purD, Phosphoribosylamine--glycine ligase, Helicobacter pylori

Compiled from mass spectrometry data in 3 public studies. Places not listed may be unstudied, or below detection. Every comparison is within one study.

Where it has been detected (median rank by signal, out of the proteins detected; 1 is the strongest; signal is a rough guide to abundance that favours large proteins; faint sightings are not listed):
• cultured cells | #420 of 1100 (3 studies, 270 to 500)

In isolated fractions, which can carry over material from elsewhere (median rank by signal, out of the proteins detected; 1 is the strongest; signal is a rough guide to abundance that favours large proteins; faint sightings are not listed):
• cultured cells, shaving supernatant | #230 of 800 (1 study)

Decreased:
• shaving supernatant of live Helicobacter pylori strain J99 cells; trypsin shaving vs no trypsin, 10 min, unfixed cells: 1.7-fold (n=4)
• shaving supernatant of live Helicobacter pylori strain J99 cells; trypsin shaving vs no trypsin, 20 min, unfixed cells: 1.6-fold (n=4)